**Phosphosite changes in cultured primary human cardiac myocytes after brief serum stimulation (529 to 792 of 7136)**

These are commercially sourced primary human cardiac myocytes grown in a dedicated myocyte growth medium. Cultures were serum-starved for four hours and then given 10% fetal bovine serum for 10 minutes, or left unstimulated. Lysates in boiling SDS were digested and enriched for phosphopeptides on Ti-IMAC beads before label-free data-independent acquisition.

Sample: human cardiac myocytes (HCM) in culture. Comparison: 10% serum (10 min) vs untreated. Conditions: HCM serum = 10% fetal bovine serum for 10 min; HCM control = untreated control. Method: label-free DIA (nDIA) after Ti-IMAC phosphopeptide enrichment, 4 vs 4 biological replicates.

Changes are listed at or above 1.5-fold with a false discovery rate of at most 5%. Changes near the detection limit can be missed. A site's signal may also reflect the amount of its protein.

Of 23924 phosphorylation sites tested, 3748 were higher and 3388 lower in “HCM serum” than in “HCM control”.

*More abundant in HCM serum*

| Symbol | Site | Accession | Protein name | Fold | Same direction in | q |
| --- | --- | --- | --- | --- | --- | --- |
| RPS2 | T285 | P15880 | Small ribosomal subunit protein uS5 | 30× | 4/4 | 0.0004 |
| USP36 | S756 | Q9P275 | Ubiquitin carboxyl-terminal hydrolase 36 | 30× | 4/4 | 0.01 |
| BCL9 | T867 | O00512 | B-cell CLL/lymphoma 9 protein | 30× | 4/4 | 0.03 |
| ARID4B | S666 | Q4LE39 | AT-rich interactive domain-containing protein 4B | 30× | 4/4 | 4e-05 |
| SHC1 | T393 | P29353 | SHC-transforming protein 1 | 30× | 4/4 | 0.008 |
| SLC26A2 | S16 | P50443 | Sulfate transporter | 30× | 4/4 | 0.03 |
| OSBP | S382 | P22059 | Oxysterol-binding protein 1 | 30× | 4/4 | 0.01 |
| SYNJ1 | T1550 | O43426 | Synaptojanin-1 | 29× | 4/4 | 0.03 |
| SCRN2 | T50 | Q96FV2 | Secernin-2 | 29× | 4/4 | 0.01 |
| TYRO3 | S869 | Q06418 | Tyrosine-protein kinase receptor TYRO3 | 29× | 4/4 | 0.007 |
| UBR4 | S2718 | Q5T4S7 | E3 ubiquitin-protein ligase UBR4 | 29× | 4/4 | 0.001 |
| MED26 | S301 | O95402 | Mediator of RNA polymerase II transcription subunit 26 | 29× | 4/4 | 0.03 |
| CARHSP1 | S147 | Q9Y2V2 | Calcium-regulated heat-stable protein 1 | 29× | 4/4 | 0.01 |
| CERT1 | S150 | Q9Y5P4 | Ceramide transfer protein | 29× | 4/4 | 0.05 |
| RPS6KA5 | S212 | O75582 | Ribosomal protein S6 kinase alpha-5 | 29× | 4/4 | 0.0005 |
| SP3 | T115 | Q02447 | Transcription factor Sp3 | 29× | 4/4 | 0.005 |
| ARHGAP39 | S445 | Q9C0H5 | Rho GTPase-activating protein 39 | 29× | 4/4 | 0.0001 |
| CYLD | S13 | Q9NQC7 | Ubiquitin carboxyl-terminal hydrolase CYLD | 29× | 4/4 | 0.01 |
| RFTN1 | S250 | Q14699 | Raftlin | 29× | 4/4 | 0.0003 |
| TICRR | S1125 | Q7Z2Z1 | Treslin | 29× | 4/4 | 0.004 |
| TUBGCP6 | S1165 | Q96RT7 | Gamma-tubulin complex component 6 | 29× | 4/4 | 0.009 |
| PAWR | S259 | Q96IZ0 | PRKC apoptosis WT1 regulator protein | 28× | 4/4 | 0.04 |
| GTF2I | T703 | P78347 | General transcription factor II-I | 28× | 4/4 | 0.001 |
| FGD4 | S390 | Q96M96 | FYVE, RhoGEF and PH domain-containing protein 4 | 28× | 4/4 | 0.0008 |
| MBD1 | S464 | Q9UIS9 | Methyl-CpG-binding domain protein 1 | 28× | 4/4 | 0.003 |
| CEP170B | S536 | Q9Y4F5 | Centrosomal protein of 170 kDa protein B | 28× | 4/4 | 0.03 |
| GIGYF1 | S406 | O75420 | GRB10-interacting GYF protein 1 | 28× | 4/4 | 0.01 |
| CEP170 | T1533 | Q5SW79 | Centrosomal protein of 170 kDa | 28× | 4/4 | 0.0002 |
| GPSM1 | S469 | Q86YR5 | G-protein-signaling modulator 1 | 28× | 4/4 | 0.05 |
| SSH1 | S515 | Q8WYL5 | Protein phosphatase Slingshot homolog 1 | 28× | 4/4 | 0.002 |
| GPBP1L1 | S50 | Q9HC44 | Vasculin-like protein 1 | 27× | 4/4 | 0.02 |
| MTDH | S311 | Q86UE4 | Protein LYRIC | 27× | 4/4 | 1e-05 |
| PCNT | S2355 | O95613 | Pericentrin | 27× | 4/4 | 0.001 |
| HAUS6 | S406 | Q7Z4H7 | HAUS augmin-like complex subunit 6 | 27× | 4/4 | 0.04 |
| PBRM1 | S12 | Q86U86 | Protein polybromo-1 | 27× | 4/4 | 0.04 |
| RPS6 | S244 | P62753 | Small ribosomal subunit protein eS6 | 27× | 4/4 | 0.004 |
| MYO9A | S1747 | B2RTY4 | Unconventional myosin-IXa | 27× | 4/4 | 0.01 |
| ARID1A | S233 | O14497 | AT-rich interactive domain-containing protein 1A | 27× | 4/4 | 0.002 |
| TRIM28 | S437 | Q13263 | Transcription intermediary factor 1-beta | 27× | 4/4 | 0.008 |
| ARHGAP23 | S221 | Q9P227 | Rho GTPase-activating protein 23 | 27× | 4/4 | 0.01 |
| PBRM1 | S303 | Q86U86 | Protein polybromo-1 | 27× | 4/4 | 3e-05 |
| MEF2C | S228 | Q06413 | Myocyte-specific enhancer factor 2C | 26× | 4/4 | 0.01 |
| SAMD4A | S183 | Q9UPU9 | Protein Smaug homolog 1 | 26× | 4/4 | 0.0003 |
| TBC1D5 | S470 | Q92609 | TBC1 domain family member 5 | 26× | 4/4 | 0.01 |
| CCDC88C | S227 | Q9P219 | Protein Daple | 26× | 4/4 | 0.003 |
| ARHGAP28 | S654 | Q9P2N2 | Rho GTPase-activating protein 28 | 26× | 4/4 | 0.006 |
| NHSL2 | S883 | Q5HYW2 | NHS-like protein 2 | 26× | 4/4 | 0.0008 |
| ADNP | S409 | Q9H2P0 | Activity-dependent neuroprotector homeobox protein | 26× | 4/4 | 0.0001 |
| NHS | S551 | Q6T4R5 | Actin remodeling regulator NHS | 26× | 4/4 | 0.01 |
| CDC42EP2 | S101 | O14613 | Cdc42 effector protein 2 | 26× | 4/4 | 7e-07 |
| PAPSS2 | S15 | O95340 | Bifunctional 3'-phosphoadenosine 5'-phosphosulfate synthase 2 | 26× | 4/4 | 0.03 |
| SRRM2 | S435 | Q9UQ35 | Serine/arginine repetitive matrix protein 2 | 26× | 4/4 | 0.02 |
| MAP1A | S874 | P78559 | Microtubule-associated protein 1A | 25× | 4/4 | 0.01 |
| NUP93 | S80 | Q8N1F7 | Nuclear pore complex protein Nup93 | 25× | 4/4 | 0.03 |
| PPFIA3 | S75 | O75145 | Liprin-alpha-3 | 25× | 4/4 | 0.05 |
| ZDHHC8 | S453 | Q9ULC8 | Palmitoyltransferase ZDHHC8 | 25× | 4/4 | 5e-05 |
| ARID1B | S1952 | Q8NFD5 | AT-rich interactive domain-containing protein 1B | 25× | 4/4 | 8e-05 |
| ATG16L2 | S234 | Q8NAA4 | Protein Atg16l2 | 25× | 4/4 | 0.0009 |
| HARS1 | S27 | P12081 | Histidine--tRNA ligase, cytoplasmic | 25× | 4/4 | 0.008 |
| TCF20 | S1259 | Q9UGU0 | Transcription factor 20 | 25× | 4/4 | 4e-05 |
| BRAF | T753 | P15056 | Serine/threonine-protein kinase B-raf | 25× | 4/4 | 0.03 |
| FRY | S2411 | Q5TBA9 | Protein furry homolog | 24× | 4/4 | 0.02 |
| NLGN2 | S718 | Q8NFZ4 | Neuroligin-2 | 24× | 4/4 | 0.03 |
| ZFPM1 | S637 | Q8IX07 | Zinc finger protein ZFPM1 | 24× | 4/4 | 0.002 |
| LATS1 | S216 | O95835 | Serine/threonine-protein kinase LATS1 | 24× | 4/4 | 0.03 |
| SPAG7 | S219 | O75391 | Sperm-associated antigen 7 | 24× | 4/4 | 0.0002 |
| AP3D1 | S721 | O14617 | AP-3 complex subunit delta-1 | 24× | 4/4 | 0.05 |
| RB1CC1 | S243 | Q8TDY2 | RB1-inducible coiled-coil protein 1 | 24× | 4/4 | 0.0009 |
| AZI2 | S300 | Q9H6S1 | 5-azacytidine-induced protein 2 | 24× | 4/4 | 0.003 |
| PCNP | S142 | Q8WW12 | PEST proteolytic signal-containing nuclear protein | 24× | 4/4 | 0.02 |
| CLASP2 | S430 | O75122 | CLIP-associating protein 2 | 24× | 4/4 | 0.0003 |
| EPHA2 | S897 | P29317 | Ephrin type-A receptor 2 | 24× | 4/4 | 0.004 |
| CHMP7 | S410 | Q8WUX9 | Charged multivesicular body protein 7 | 24× | 4/4 | 0.01 |
| EIF2B4 | T137 | Q9UI10 | Translation initiation factor eIF2B subunit delta | 23× | 4/4 | 0.005 |
| RECQL4 | S101 | O94761 | ATP-dependent DNA helicase Q4 | 23× | 4/4 | 0.02 |
| NFIA | S280 | Q12857 | Nuclear factor 1 A-type | 23× | 4/4 | 0.008 |
| LRIF1 | T389 | Q5T3J3 | Ligand-dependent nuclear receptor-interacting factor 1 | 23× | 4/4 | 0.03 |
| UBR4 | S2743 | Q5T4S7 | E3 ubiquitin-protein ligase UBR4 | 23× | 4/4 | 0.02 |
| PDLIM2 | T91 | Q96JY6 | PDZ and LIM domain protein 2 | 23× | 4/4 | 0.002 |
| KMT2D | T3197 | O14686 | Histone-lysine N-methyltransferase 2D | 23× | 4/4 | 0.0005 |
| MARK3 | S380 | P27448 | MAP/microtubule affinity-regulating kinase 3 | 23× | 4/4 | 0.0007 |
| AKT2 | S474 | P31751 | RAC-beta serine/threonine-protein kinase | 23× | 4/4 | 0.0007 |
| OXR1 | T186 | Q8N573 | Oxidation resistance protein 1 | 23× | 4/4 | 0.02 |
| KTN1 | T183 | Q86UP2 | Kinectin | 23× | 4/4 | 0.03 |
| ZNF408 | S311 | Q9H9D4 | Zinc finger protein 408 | 22× | 4/4 | 0.03 |
| ESYT2 | S688 | A0FGR8 | Extended synaptotagmin-2 | 22× | 4/4 | 0.02 |
| CABLES1 | S418 | Q8TDN4 | CDK5 and ABL1 enzyme substrate 1 | 22× | 4/4 | 0.02 |
| RBM27 | S566 | Q9P2N5 | RNA-binding protein 27 | 22× | 4/4 | 8e-06 |
| OSBPL6 | S208 | Q9BZF3 | Oxysterol-binding protein-related protein 6 | 22× | 4/4 | 0.02 |
| MAPK8IP3 | T275 | Q9UPT6 | C-Jun-amino-terminal kinase-interacting protein 3 | 22× | 4/4 | 0.007 |
| GTF2F1 | T427 | P35269 | General transcription factor IIF subunit 1 | 22× | 4/4 | 0.003 |
| IRS1 | S1000 | P35568 | Insulin receptor substrate 1 | 22× | 4/4 | 0.006 |
| MAPKAPK2 | T25 | P49137 | MAP kinase-activated protein kinase 2 | 22× | 4/4 | 0.0004 |
| NUP153 | S633 | P49790 | Nuclear pore complex protein Nup153 | 22× | 4/4 | 0.0001 |
| HDAC10 | S368 | Q969S8 | Polyamine deacetylase HDAC10 | 22× | 4/4 | 0.003 |
| IRS1 | S307 | P35568 | Insulin receptor substrate 1 | 22× | 4/4 | 0.01 |
| CAD | S163 | P27708 | Multifunctional protein CAD | 21× | 4/4 | 0.05 |
| PRRC2C | S300 | Q9Y520 | Protein PRRC2C | 21× | 4/4 | 0.002 |
| FRYL | S2332 | O94915 | Protein furry homolog-like | 21× | 4/4 | 0.02 |
| FARP2 | S399 | O94887 | FERM, ARHGEF and pleckstrin domain-containing protein 2 | 21× | 4/4 | 0.008 |
| NSD3 | T456 | Q9BZ95 | Histone-lysine N-methyltransferase NSD3 | 21× | 4/4 | 0.002 |
| LAMTOR1 | S45 | Q6IAA8 | Ragulator complex protein LAMTOR1 | 21× | 4/4 | 0.0001 |
| OSBP | T326 | P22059 | Oxysterol-binding protein 1 | 21× | 4/4 | 0.0003 |
| RBM26 | S92 | Q5T8P6 | RNA-binding protein 26 | 21× | 4/4 | 0.0006 |
| ACTN4 | S191 | O43707 | Alpha-actinin-4 | 21× | 4/4 | 0.03 |
| FOXO3 | S553 | O43524 | Forkhead box protein O3 | 21× | 4/4 | 2e-05 |
| UBR5 | S110 | O95071 | E3 ubiquitin-protein ligase UBR5 | 21× | 4/4 | 0.005 |
| CCAR2 | T484 | Q8N163 | Cell cycle and apoptosis regulator protein 2 | 21× | 4/4 | 0.04 |
| SPAG9 | S1238 | O60271 | C-Jun-amino-terminal kinase-interacting protein 4 | 21× | 4/4 | 0.04 |
| AFDN | S1696 | P55196 | Afadin | 21× | 4/4 | 0.004 |
| MARF1 | S1567 | Q9Y4F3 | Meiosis regulator and mRNA stability factor 1 | 21× | 4/4 | 0.003 |
| ASH1L | Y188 | Q9NR48 | Histone-lysine N-methyltransferase ASH1L | 21× | 4/4 | 0.002 |
| ATP13A1 | S903 | Q9HD20 | Endoplasmic reticulum transmembrane helix translocase | 21× | 4/4 | 0.02 |
| NAV1 | S362 | Q8NEY1 | Neuron navigator 1 | 20× | 4/4 | 0.02 |
| SVIL | S1717 | O95425 | Supervillin | 20× | 4/4 | 0.001 |
| RPS6KB2 | S417 | Q9UBS0 | Ribosomal protein S6 kinase beta-2 | 20× | 4/4 | 9e-05 |
| RPS6KB2 | S416 | Q9UBS0 | Ribosomal protein S6 kinase beta-2 | 20× | 4/4 | 9e-05 |
| LCOR | T44 | Q96JN0 | Ligand-dependent corepressor | 20× | 4/4 | 0.007 |
| C1orf174 | S28 | Q8IYL3 | UPF0688 protein C1orf174 | 20× | 4/4 | 0.0003 |
| ZMYND8 | T541 | Q9ULU4 | MYND-type zinc finger-containing chromatin reader ZMYND8 | 20× | 4/4 | 7e-06 |
| ADPRS | T64 | Q9NX46 | ADP-ribosylhydrolase ARH3 | 20× | 4/4 | 0.004 |
| PPFIBP1 | S562 | Q86W92 | Liprin-beta-1 | 20× | 4/4 | 0.0001 |
| PRKAB1 | S170 | Q9Y478 | 5'-AMP-activated protein kinase subunit beta-1 | 20× | 4/4 | 0.04 |
| MPHOSPH8 | T385 | Q99549 | M-phase phosphoprotein 8 | 20× | 4/4 | 0.03 |
| POLR1G | T19 | O15446 | DNA-directed RNA polymerase I subunit RPA34 | 20× | 4/4 | 0.01 |
| FRMD4A | S578 | Q9P2Q2 | FERM domain-containing protein 4A | 20× | 4/4 | 0.04 |
| UIMC1 | S627 | Q96RL1 | BRCA1-A complex subunit RAP80 | 20× | 4/4 | 0.0006 |
| YLPM1 | S741 | P49750 | YLP motif-containing protein 1 | 20× | 4/4 | 0.03 |
| PPP1R13L | T123 | Q8WUF5 | RelA-associated inhibitor | 20× | 4/4 | 0.001 |
| PRKG1 | Y71 | Q13976 | cGMP-dependent protein kinase 1 | 20× | 4/4 | 1e-05 |
| ZFHX3 | S571 | Q15911 | Zinc finger homeobox protein 3 | 20× | 4/4 | 0.0002 |
| PAPOLG | S684 | Q9BWT3 | Poly(A) polymerase gamma | 20× | 4/4 | 0.0009 |

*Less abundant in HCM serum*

| Gene | Residue | Protein id | Description | Fold | Same direction in | q |
| --- | --- | --- | --- | --- | --- | --- |
| SYT11 | S70 | Q9BT88 | Synaptotagmin-11 | 29× | 4/4 | 0.04 |
| SOX9 | S33 | P48436 | Transcription factor SOX-9 | 29× | 4/4 | 0.003 |
| CARMIL1 | S1315 | Q5VZK9 | F-actin-uncapping protein LRRC16A | 29× | 4/4 | 0.02 |
| ACAP2 | S379 | Q15057 | Arf-GAP with coiled-coil, ANK repeat and PH domain-containing protein 2 | 29× | 4/4 | 0.0003 |
| HIPK1 | S872 | Q86Z02 | Homeodomain-interacting protein kinase 1 | 29× | 4/4 | 0.006 |
| PNMA5 | S144 | Q96PV4 | Paraneoplastic antigen-like protein 5 | 29× | 4/4 | 0.02 |
| NUP214 | T1021 | P35658 | Nuclear pore complex protein Nup214 | 29× | 4/4 | 0.004 |
| WASHC2A | T6 | Q641Q2 | WASH complex subunit 2A | 29× | 4/4 | 0.0005 |
| ISCA2 | S29 | Q86U28 | Iron-sulfur cluster assembly 2 homolog, mitochondrial | 29× | 4/4 | 0.0005 |
| GAS2L1 | S429 | Q99501 | GAS2-like protein 1 | 29× | 4/4 | 0.0004 |
| DIP2A | T155 | Q14689 | Disco-interacting protein 2 homolog A | 29× | 4/4 | 0.03 |
| SREK1IP1 | T146 | Q8N9Q2 | Protein SREK1IP1 | 29× | 4/4 | 0.02 |
| DMXL1 | S1901 | Q9Y485 | DmX-like protein 1 | 28× | 4/4 | 0.01 |
| LMNB2 | S420 | Q03252 | Lamin-B2 | 28× | 4/4 | 0.005 |
| CRIP2 | S74 | P52943 | Cysteine-rich protein 2 | 28× | 4/4 | 0.04 |
| SH3PXD2A | S651 | Q5TCZ1 | SH3 and PX domain-containing protein 2A | 28× | 4/4 | 0.002 |
| FOSL2 | S320 | P15408 | Fos-related antigen 2 | 28× | 4/4 | 0.003 |
| CDK13 | S1054 | Q14004 | Cyclin-dependent kinase 13 | 28× | 4/4 | 0.0007 |
| ARVCF | S203 | O00192 | Splicing regulator ARVCF | 28× | 4/4 | 0.01 |
| RNF31 | S268 | Q96EP0 | E3 ubiquitin-protein ligase RNF31 | 28× | 4/4 | 0.04 |
| HTT | S419 | P42858 | Huntingtin | 28× | 4/4 | 0.002 |
| ADGRE5 | T820 | P48960 | Adhesion G protein-coupled receptor E5 | 28× | 4/4 | 0.001 |
| ROCK2 | S425 | O75116 | Rho-associated protein kinase 2 | 28× | 4/4 | 0.007 |
| LPAR1 | T351 | Q92633 | Lysophosphatidic acid receptor 1 | 28× | 4/4 | 0.0007 |
| NCKAP5L | Y584 | Q9HCH0 | Nck-associated protein 5-like | 28× | 4/4 | 0.02 |
| NHSL1 | S1181 | Q5SYE7 | NHS-like protein 1 | 28× | 4/4 | 0.005 |
| FAM118A | S311 | Q9NWS6 | Protein FAM118A | 27× | 4/4 | 0.0003 |
| SIPA1L3 | T1703 | O60292 | Signal-induced proliferation-associated 1-like protein 3 | 27× | 4/4 | 0.03 |
| DAB2 | S407 | P98082 | Disabled homolog 2 | 27× | 4/4 | 0.0003 |
| ACD | S25 | Q96AP0 | Adrenocortical dysplasia protein homolog | 27× | 4/4 | 0.02 |
| PRRC2A | S1525 | P48634 | Protein PRRC2A | 27× | 4/4 | 0.02 |
| ZNF142 | S990 | P52746 | Zinc finger protein 142 | 27× | 4/4 | 0.002 |
| IQCE | S583 | Q6IPM2 | IQ domain-containing protein E | 27× | 4/4 | 0.04 |
| LRIG1 | T1034 | Q96JA1 | Leucine-rich repeats and immunoglobulin-like domains protein 1 | 27× | 4/4 | 0.02 |
| ENO1 | S336 | P06733 | Alpha-enolase | 27× | 4/4 | 0.01 |
| WDR7 | T926 | Q9Y4E6 | WD repeat-containing protein 7 | 27× | 4/4 | 0.02 |
| ULK1 | S716 | O75385 | Serine/threonine-protein kinase ULK1 | 27× | 4/4 | 0.004 |
| HGSNAT | S245 | Q68CP4 | Heparan-alpha-glucosaminide N-acetyltransferase | 27× | 4/4 | 0.0003 |
| KIF16B | S582 | Q96L93 | Kinesin-like protein KIF16B | 27× | 4/4 | 0.02 |
| FAM219A | S28 | Q8IW50 | Protein FAM219A | 27× | 4/4 | 2e-05 |
| SYMPK | S510 | Q92797 | Symplekin | 26× | 4/4 | 0.004 |
| NRG1 | S418 | Q02297 | Pro-neuregulin-1, membrane-bound isoform | 26× | 4/4 | 0.009 |
| NDE1 | T228 | Q9NXR1 | Nuclear distribution protein nudE homolog 1 | 26× | 4/4 | 0.03 |
| ITGA5 | T1046 | P08648 | Integrin alpha-5 | 26× | 4/4 | 0.02 |
| HSPB8 | S57 | Q9UJY1 | Heat shock protein beta-8 | 26× | 4/4 | 0.007 |
| HIVEP1 | S479 | P15822 | Zinc finger protein 40 | 26× | 4/4 | 0.02 |
| SLC20A1 | S269 | Q8WUM9 | Sodium-dependent phosphate transporter 1 | 26× | 4/4 | 0.0003 |
| PDS5B | S1162 | Q9NTI5 | Sister chromatid cohesion protein PDS5 homolog B | 26× | 4/4 | 0.0001 |
| JUNB | S251 | P17275 | Transcription factor JunB | 26× | 4/4 | 0.0009 |
| ARID1A | S698 | O14497 | AT-rich interactive domain-containing protein 1A | 26× | 4/4 | 0.008 |
| TACC1 | S248 | O75410 | Transforming acidic coiled-coil-containing protein 1 | 26× | 4/4 | 0.02 |
| GON4L | S346 | Q3T8J9 | GON-4-like protein | 25× | 4/4 | 0.004 |
| MARK3 | S378 | P27448 | MAP/microtubule affinity-regulating kinase 3 | 25× | 4/4 | 0.009 |
| PPP1R9B | S192 | Q96SB3 | Neurabin-2 | 25× | 4/4 | 0.02 |
| CCR1 | S341 | P32246 | C-C chemokine receptor type 1 | 25× | 4/4 | 0.0004 |
| HNRNPU | S271 | Q00839 | Heterogeneous nuclear ribonucleoprotein U | 25× | 4/4 | 0.003 |
| MAGI1 | T764 | Q96QZ7 | Membrane-associated guanylate kinase, WW and PDZ domain-containing protein 1 | 25× | 4/4 | 0.03 |
| RNF10 | S110 | Q8N5U6 | E3 ubiquitin-protein ligase RNF10 | 25× | 4/4 | 0.0006 |
| LAYN | Y292 | Q6UX15 | Layilin | 25× | 4/4 | 0.002 |
| EXD2 | S407 | Q9NVH0 | Exonuclease 3'-5' domain-containing protein 2 | 25× | 4/4 | 0.0004 |
| RTN1 | S48 | Q16799 | Reticulon-1 | 25× | 4/4 | 0.05 |
| HIVEP2 | T2340 | P31629 | Transcription factor HIVEP2 | 25× | 4/4 | 0.02 |
| FHIP1B | T902 | Q8N612 | FHF complex subunit HOOK-interacting protein 1B | 25× | 4/4 | 0.0002 |
| CCT3 | S244 | P49368 | T-complex protein 1 subunit gamma | 24× | 4/4 | 0.004 |
| ESS2 | T450 | Q96DF8 | Splicing factor ESS-2 homolog | 24× | 4/4 | 0.01 |
| WDR11 | S402 | Q9BZH6 | WD repeat-containing protein 11 | 24× | 4/4 | 0.0001 |
| SCML2 | Y506 | Q9UQR0 | Sex comb on midleg-like protein 2 | 24× | 4/4 | 0.04 |
| TLR8 | S298 | Q9NR97 | Toll-like receptor 8 | 24× | 4/4 | 0.009 |
| MIDEAS | T715 | Q6PJG2 | Mitotic deacetylase-associated SANT domain protein | 24× | 4/4 | 0.003 |
| NCOA4 | S530 | Q13772 | Nuclear receptor coactivator 4 | 24× | 4/4 | 9e-05 |
| NCKAP5L | S577 | Q9HCH0 | Nck-associated protein 5-like | 24× | 4/4 | 9e-05 |
| INCENP | T199 | Q9NQS7 | Inner centromere protein | 24× | 4/4 | 0.005 |
| USP34 | S2930 | Q70CQ2 | Ubiquitin carboxyl-terminal hydrolase 34 | 24× | 4/4 | 0.02 |
| NSFL1C | S272 | Q9UNZ2 | NSFL1 cofactor p47 | 24× | 4/4 | 0.03 |
| CTTN | T145 | Q14247 | Src substrate cortactin | 24× | 4/4 | 0.02 |
| MAST2 | S144 | Q6P0Q8 | Microtubule-associated serine/threonine-protein kinase 2 | 23× | 4/4 | 0.004 |
| PPIG | S687 | Q13427 | Peptidyl-prolyl cis-trans isomerase G | 23× | 4/4 | 0.03 |
| UBA1 | S28 | P22314 | Ubiquitin-like modifier-activating enzyme 1 | 23× | 4/4 | 0.04 |
| DOCK5 | S365 | Q9H7D0 | Dedicator of cytokinesis protein 5 | 23× | 4/4 | 0.004 |
| PAFAH1B3 | S2 | Q15102 | Platelet-activating factor acetylhydrolase IB subunit alpha1 | 23× | 4/4 | 0.002 |
| ASAP1 | S733 | Q9ULH1 | Arf-GAP with SH3 domain, ANK repeat and PH domain-containing protein 1 | 23× | 4/4 | 0.0002 |
| AFDN | S1318 | P55196 | Afadin | 23× | 4/4 | 0.004 |
| PEAK1 | S1230 | Q9H792 | Inactive tyrosine-protein kinase PEAK1 | 23× | 4/4 | 0.002 |
| SOS1 | S1210 | Q07889 | Son of sevenless homolog 1 | 23× | 4/4 | 0.0006 |
| TNS2 | S972 | Q63HR2 | Tensin-2 | 23× | 4/4 | 0.01 |
| ARAF | T318 | P10398 | Serine/threonine-protein kinase A-Raf | 22× | 4/4 | 0.002 |
| ATRX | T1529 | P46100 | Transcriptional regulator ATRX | 22× | 4/4 | 0.03 |
| STARD13 | T579 | Q9Y3M8 | StAR-related lipid transfer protein 13 | 22× | 4/4 | 0.005 |
| ZMYM6 | S397 | O95789 | Zinc finger MYM-type protein 6 | 22× | 4/4 | 0.003 |
| ZFC3H1 | S805 | O60293 | Zinc finger C3H1 domain-containing protein | 22× | 4/4 | 0.02 |
| HSPA14 | T420 | Q0VDF9 | Heat shock 70 kDa protein 14 | 22× | 4/4 | 0.02 |
| WIPI1 | S380 | Q5MNZ9 | WD repeat domain phosphoinositide-interacting protein 1 | 22× | 4/4 | 0.001 |
| SPECC1 | T140 | Q5M775 | Cytospin-B | 22× | 4/4 | 0.006 |
| USP42 | S754 | Q9H9J4 | Ubiquitin carboxyl-terminal hydrolase 42 | 22× | 4/4 | 0.005 |
| FRYL | S1914 | O94915 | Protein furry homolog-like | 21× | 4/4 | 0.006 |
| PPFIBP2 | S414 | Q8ND30 | Liprin-beta-2 | 21× | 4/4 | 0.001 |
| BAP1 | T517 | Q92560 | Ubiquitin carboxyl-terminal hydrolase BAP1 | 21× | 4/4 | 0.003 |
| LUZP1 | S840 | Q86V48 | Leucine zipper protein 1 | 21× | 4/4 | 0.002 |
| AKAP13 | T1887 | Q12802 | A-kinase anchor protein 13 | 21× | 4/4 | 0.0009 |
| PARD3 | S837 | Q8TEW0 | Partitioning defective 3 homolog | 21× | 4/4 | 0.001 |
| LPCAT4 | S2 | Q643R3 | Lysophospholipid acyltransferase LPCAT4 | 21× | 4/4 | 0.02 |
| ALG5 | T64 | Q9Y673 | Dolichyl-phosphate beta-glucosyltransferase | 21× | 4/4 | 0.001 |
| ARAF | T253 | P10398 | Serine/threonine-protein kinase A-Raf | 21× | 4/4 | 5e-05 |
| SESN3 | S7 | P58005 | Sestrin-3 | 21× | 4/4 | 0.0002 |
| TPM1 | S283 | P09493 | Tropomyosin alpha-1 chain | 21× | 4/4 | 0.01 |
| BAIAP2 | Y491 | Q9UQB8 | BAR/IMD domain-containing adapter protein 2 | 21× | 4/4 | 0.004 |
| SLK | S1235 | Q9H2G2 | STE20-like serine/threonine-protein kinase | 21× | 4/4 | 0.03 |
| DMTN | S92 | Q08495 | Dematin | 21× | 4/4 | 0.008 |
| CEP170 | T840 | Q5SW79 | Centrosomal protein of 170 kDa | 21× | 4/4 | 0.005 |
| USP32 | S1372 | Q8NFA0 | Ubiquitin carboxyl-terminal hydrolase 32 | 21× | 4/4 | 0.003 |
| KIF4A | T1161 | O95239 | Chromosome-associated kinesin KIF4A | 20× | 4/4 | 0.001 |
| POU2F2 | T49 | P09086 | POU domain, class 2, transcription factor 2 | 20× | 4/4 | 0.004 |
| MAST2 | S81 | Q6P0Q8 | Microtubule-associated serine/threonine-protein kinase 2 | 20× | 4/4 | 0.003 |
| NEK7 | S5 | Q8TDX7 | Serine/threonine-protein kinase Nek7 | 20× | 4/4 | 0.0004 |
| PAG1 | S351 | Q9NWQ8 | Phosphoprotein associated with glycosphingolipid-enriched microdomains 1 | 20× | 4/4 | 0.03 |
| ZNF318 | S653 | Q5VUA4 | Zinc finger protein 318 | 20× | 4/4 | 0.04 |
| NIPBL | S301 | Q6KC79 | Nipped-B-like protein | 20× | 4/4 | 0.03 |
| TUBA3E | T340 | Q6PEY2 | Tubulin alpha-3E chain | 20× | 4/4 | 0.05 |
| IRAK4 | S152 | Q9NWZ3 | Interleukin-1 receptor-associated kinase 4 | 20× | 4/4 | 0.02 |
| FRMD5 | S306 | Q7Z6J6 | FERM domain-containing protein 5 | 20× | 4/4 | 0.04 |
| AHNAK2 | S4155 | Q8IVF2 | Protein AHNAK2 | 20× | 4/4 | 0.001 |
| RAPGEF1 | S253 | Q13905 | Rap guanine nucleotide exchange factor 1 | 20× | 4/4 | 0.007 |
| EP300 | S2320 | Q09472 | Histone acetyltransferase p300 | 20× | 4/4 | 0.03 |
| CRACR2A | Y446 | Q9BSW2 | EF-hand calcium-binding domain-containing protein 4B | 20× | 4/4 | 0.03 |
| GSE1 | S710 | Q14687 | Genetic suppressor element 1 | 20× | 4/4 | 0.006 |
| CDK5RAP2 | S1887 | Q96SN8 | CDK5 regulatory subunit-associated protein 2 | 20× | 4/4 | 0.02 |
| PDE4D | S657 | Q08499 | 3',5'-cyclic-AMP phosphodiesterase 4D | 20× | 4/4 | 0.02 |
| PHLDB1 | T516 | Q86UU1 | Pleckstrin homology-like domain family B member 1 | 20× | 4/4 | 4e-05 |
| SH3BP5L | T13 | Q7L8J4 | SH3 domain-binding protein 5-like | 20× | 4/4 | 4e-05 |
| PPP4R3A | S771 | Q6IN85 | Serine/threonine-protein phosphatase 4 regulatory subunit 3A | 20× | 4/4 | 0.01 |
| HIVEP2 | S420 | P31629 | Transcription factor HIVEP2 | 19× | 4/4 | 0.02 |
| NAV3 | S797 | Q8IVL0 | Neuron navigator 3 | 19× | 4/4 | 0.001 |